## small monomeric GTPase (ROHU_024961) in Labeo rohita

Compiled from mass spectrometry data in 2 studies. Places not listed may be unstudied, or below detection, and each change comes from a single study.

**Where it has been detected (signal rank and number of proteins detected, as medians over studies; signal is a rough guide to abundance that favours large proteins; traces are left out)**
- intestine; no. 450 of 2000 (1 study)
- kidney; no. 360 of 820 (1 study)
- kidney (Labeo rohita with Edwardsiella tarda); no. 340 of 660 (1 study)